## Rattus norvegicus Scrn1, Secernin-1

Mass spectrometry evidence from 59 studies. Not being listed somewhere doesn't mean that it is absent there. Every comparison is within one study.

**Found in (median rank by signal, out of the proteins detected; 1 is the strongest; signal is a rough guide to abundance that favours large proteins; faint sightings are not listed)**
• cortical neurons — rank 180 of 3300 (2 studies, 150 to 220)
• trigeminal ganglion — rank 340 of 4800 (1 study)
• medial amygdala — rank 370 of 4500 (1 study)
• neocortex — rank 350 of 3300 (1 study)
• hippocampus — rank 410 of 4200 (10 studies, middle half 380 to 670)
• brain — rank 360 of 3200 (9 studies, middle half 320 to 370)
• cerebellum molecular layer — rank 510 of 5100 (1 study)
• cerebellar white matter — rank 500 of 4900 (1 study)
• frontal cortex — rank 590 of 5800 (2 studies, 280 to 890)
• medial prefrontal cortex — rank 530 of 4500 (1 study)
• spinal cord — rank 640 of 5500 (4 studies, 480 to 870)
• oligodendrocyte precursor cells — rank 510 of 3400 (1 study)
• nucleus accumbens — rank 700 of 5900 (2 studies, 470 to 930)
• visual cortex — rank 430 of 1900 (1 study)
• spinal dorsal horn — rank 420 of 1700 (1 study)
• retina — rank 230 of 520 (2 studies, 160 to 300)
• cerebral cortex — rank 660 of 3900 (1 study)
• astrocytes — rank 760 of 3700 (1 study)
• neurointermediate lobe of pituitary — rank 1100 of 7400 (2 studies, 1000 to 1200)
• cardiac fibroblasts — rank 770 of 2800 (1 study)
• cochlea — rank 740 of 2000 (1 study)
• lateral septum — rank 1100 of 3800 (1 study)
• testis — rank 1500 of 3000 (4 studies, 1200 to 2000)
• cardiomyocytes — rank 2000 of 4000 (3 studies, 1200 to 2500)
• heart — rank 2900 of 4300 (2 studies, 1200 to 4600)
• bone marrow mesenchymal stromal cells — rank 4100 of 7300 (1 study)
• INS-1E cells — rank 4900 of 10000 (1 study)
• kidney — rank 3600 of 5300 (2 studies, 1900 to 5400)

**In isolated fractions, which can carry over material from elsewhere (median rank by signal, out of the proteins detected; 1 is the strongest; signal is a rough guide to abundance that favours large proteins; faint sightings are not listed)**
• prefrontal cortex, cytosol — rank 84 of 1200 (2 studies, 82 to 87)
• prefrontal cortex, synaptosol — rank 95 of 850 (1 study)
• prefrontal cortex, non-synaptic mitochondria — rank 120 of 960 (1 study)
• cultured neurons, membranes — rank 300 of 2300 (1 study)
• striatum, membranes — rank 480 of 2400 (1 study)
• hippocampus, synaptoneurosomes — rank 660 of 3800 (1 study)
• frontal cortex, synaptosomes — rank 1200 of 6700 (1 study)
• INS-1E cells, cytoplasm — rank 1900 of 6800 (1 study)

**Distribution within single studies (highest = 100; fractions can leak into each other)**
• brain 100, testis 13, kidney 2, lung 2
• testis 100, lung 13, kidney 12
• tumor cell spheroids 100
• fractions of INS-1E cells: cytoplasm 100, whole 25, nucleus 2

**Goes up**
• membrane-enriched fraction of rat L6 myoblast cell line differentiated into myotubes; 1 day of differentiation vs undifferentiated myoblasts: 1.4-fold (n=3)
• membrane-enriched fraction of rat L6 myoblast cell line differentiated into myotubes; 3 days of differentiation vs undifferentiated myoblasts: 2-fold (n=3)
• membrane-enriched fraction of rat L6 myoblast cell line differentiated into myotubes; 7-day myotubes vs undifferentiated myoblasts: 2.3-fold (n=3)
• neonatal rat ventricular myocytes in culture; Tbx18 transduction vs GFP transduction: 1.6-fold (n=5)

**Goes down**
• primary cells from DMBA-induced mammary tumours of female Wistar rats, expanded in culture; 3D spheroid culture vs 2D monolayer culture: 1.8-fold (n=5)

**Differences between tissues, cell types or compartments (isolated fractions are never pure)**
• Rattus norvegicus; brain vs liver: quantified only in brain (n=3)
• Rattus norvegicus; cardiac fibroblasts vs cardiomyocytes: 1.9-fold higher (n=3)
• Rattus norvegicus INS-1E cells; cytoplasm vs total lysate: 3.1-fold higher (n=3)
• Rattus norvegicus INS-1E cells; nucleus vs total lysate: 15-fold lower (n=3)
• Rattus norvegicus; testis vs liver, both fresh frozen: quantified only in testis frozen (n=4)
• Rattus norvegicus; testis vs kidney: 8.4-fold higher (n=4)